Title: Bordetella pertussis BP2226 Anti-sigma factor antagonist [Q7VWJ2]

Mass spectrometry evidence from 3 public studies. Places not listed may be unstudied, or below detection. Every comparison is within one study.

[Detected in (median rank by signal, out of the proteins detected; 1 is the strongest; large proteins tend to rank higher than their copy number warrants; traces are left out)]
- cultured cells | no. 1100 of 1900 (2 studies, 970 to 1200)

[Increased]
- iron-depleted vs iron-replete medium, wild type [Bordetella pertussis Tohama I cultured in Steiner-Scholte medium]: quantified only in WT iron-depleted (n=4)
- iron-depleted vs iron-replete medium, hfq mutant [Bordetella pertussis Tohama I cultured in Steiner-Scholte medium]: quantified only in hfq mutant iron-depleted (n=4)

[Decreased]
- JN1 rplN 5'-UTR mutant vs wild type [Bordetella pertussis Tohama I bacterial cells grown in Stainer-Scholte medium]: 3.7-fold (n=3)
- JN1 rplN 5'-UTR mutant vs wild type [TCA-precipitated culture supernatant of Bordetella pertussis Tohama I grown in Stainer-Scholte medium]: 3.8-fold (n=3)
- 50 mM MgSO4 modulating conditions vs non-modulating conditions, in wild type [Bordetella pertussis Tohama I cells grown in Stainer-Scholte medium]: 4.5-fold (n=5)